**PIN2 ([PSI+] induction protein 2) in Saccharomyces cerevisiae**

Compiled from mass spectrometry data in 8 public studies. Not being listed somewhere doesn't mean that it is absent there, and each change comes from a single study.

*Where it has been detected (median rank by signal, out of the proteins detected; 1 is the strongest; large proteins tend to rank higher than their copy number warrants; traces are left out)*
  cultured cells [no. 2600 of 4300 (4 studies, 2000 to 3600)]

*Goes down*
  tunicamycin (4 h) vs untreated, in rpn4 deletion cells, in wild-type Saccharomyces cerevisiae cells grown in SCD medium: 1.5-fold (n=4)
  ups1Δ vs wild type, in Saccharomyces cerevisiae cells grown in synthetic complete glucose medium: 1.5-fold (n=4)
  oleate vs glucose as carbon source, in whole cells of Saccharomyces cerevisiae strain BY4741: 1.8-fold (n=4)

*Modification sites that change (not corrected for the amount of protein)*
  T134 phosphorylation (Q12057): nitrogen starvation vs exponential growth, wild type, in Saccharomyces cerevisiae wild-type cells grown in synthetic dextrose complete medium: 2.2-fold lower (n=6)